## FIH interaction partners pulled down from native lysates of human HEK293 cells

FIH (factor inhibiting HIF, gene HIF1AN) is an oxygen-dependent asparagine hydroxylase that dampens the transcriptional activity of hypoxia-inducible factor and also modifies other proteins, including the deubiquitinase OTUB1. V5-tagged FIH or an EGFP control was expressed in human HEK293 cells, which were lysed gently with non-ionic detergent so that ordinary non-covalent complexes survive. FIH was then captured on anti-V5 beads and the co-precipitating proteins were compared with those from the control.

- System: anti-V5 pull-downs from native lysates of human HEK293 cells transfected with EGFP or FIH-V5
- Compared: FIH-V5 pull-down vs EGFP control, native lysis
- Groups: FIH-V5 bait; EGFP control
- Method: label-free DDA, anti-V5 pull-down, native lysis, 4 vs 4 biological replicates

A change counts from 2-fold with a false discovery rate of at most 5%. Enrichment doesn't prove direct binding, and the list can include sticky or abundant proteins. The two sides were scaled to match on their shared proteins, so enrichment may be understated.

Of 548 proteins compared, 23 were enriched.

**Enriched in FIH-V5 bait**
- HIF1AN, Hypoxia-inducible factor 1-alpha inhibitor: 1700x, 4/4 agree
- UBA52, Ubiquitin-ribosomal protein eL40 fusion protein: 5.7x, 4/4 agree
- PSPC1, Paraspeckle component 1: 4.2x, 4/4 agree
- CCT8, T-complex protein 1 subunit theta: 2x, 4/4 agree

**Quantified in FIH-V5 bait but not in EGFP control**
- ANKRD52, Serine/threonine-protein phosphatase 6 regulatory ankyrin repeat subunit C: 4/4 replicates
- APBA3, Amyloid-beta A4 precursor protein-binding family A member 3: 4/4 replicates
- HECTD1, E3 ubiquitin-protein ligase HECTD1: 4/4 replicates
- ANKFY1, Rabankyrin-5: 4/4 replicates
- TNKS2, Poly [ADP-ribose] polymerase tankyrase-2: 4/4 replicates
- UBE3A, Ubiquitin-protein ligase E3A: 4/4 replicates
- PLBD2, Putative phospholipase B-like 2: 4/4 replicates
- NFKBIB, NF-kappa-B inhibitor beta: 4/4 replicates
- OTUB1, Ubiquitin thioesterase OTUB1: 4/4 replicates
- CCT6A, T-complex protein 1 subunit zeta: 4/4 replicates
- H2BC21, Histone H2B type 2-E: 4/4 replicates
- COA7, Cytochrome c oxidase assembly factor 7: 4/4 replicates
- THUMPD1, THUMP domain-containing protein 1: 4/4 replicates
- HUWE1, E3 ubiquitin-protein ligase HUWE1: 4/4 replicates
- BAG2, BAG family molecular chaperone regulator 2: 4/4 replicates
- TNKS, Poly [ADP-ribose] polymerase tankyrase-1: 4/4 replicates
- NDUFA9, NADH dehydrogenase [ubiquinone] 1 alpha subcomplex subunit 9, mitochondrial: 4/4 replicates
- GANAB, Neutral alpha-glucosidase AB: 4/4 replicates
- PFDN6, Prefoldin subunit 6: 4/4 replicates

Alongside the bait itself, the enriched proteins include established FIH substrates and partners such as OTUB1, the NF-κB inhibitor IκBβ (NFKBIB), APBA3 (Mint3) and several ankyrin-repeat proteins (ANKRD52, TNKS2, ANKFY1), a protein family that FIH hydroxylates. Many partners were detected only with the bait, so their fold changes rest on missing values in the control rather than on measured ratios.